**BT_3708, Alkaline phosphatase III, Bacteroides thetaiotaomicron**

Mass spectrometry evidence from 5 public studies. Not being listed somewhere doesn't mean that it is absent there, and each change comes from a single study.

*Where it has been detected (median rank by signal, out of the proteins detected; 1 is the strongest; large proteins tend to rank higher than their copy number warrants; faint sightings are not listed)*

cultured cells  no. 430 of 1900 (4 studies, 170 to 620)
cultured cells (Bacteroides thetaiotaomicron with Agathobacter rectalis)  no. 600 of 2000 (1 study)

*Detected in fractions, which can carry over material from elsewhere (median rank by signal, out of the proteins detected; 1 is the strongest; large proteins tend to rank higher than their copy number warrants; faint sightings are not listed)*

cultured cells, membranes  no. 820 of 3200 (1 study)

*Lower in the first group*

BT1221 (G6PDH) deletion vs wild type — whole cells of Bacteroides thetaiotaomicron VPI-5482 — 1.7x (n=6)